== Macaca fascicularis PRDX6, Peroxiredoxin-6 ==

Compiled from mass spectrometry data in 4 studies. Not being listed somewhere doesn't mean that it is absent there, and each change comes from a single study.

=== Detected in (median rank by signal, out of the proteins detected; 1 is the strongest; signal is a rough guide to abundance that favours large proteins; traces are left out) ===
• spinal cord — rank 67 of 5200 (1 study)
• liver — rank 81 of 4300 (1 study)
• cerebral cortex — rank 160 of 5300 (1 study)
• sperm — rank 390 of 1500 (1 study)

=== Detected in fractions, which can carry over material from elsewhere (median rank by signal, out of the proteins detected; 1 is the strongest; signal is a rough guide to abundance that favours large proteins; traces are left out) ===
• cerebral cortex, synaptosomes — rank 180 of 7900 (1 study)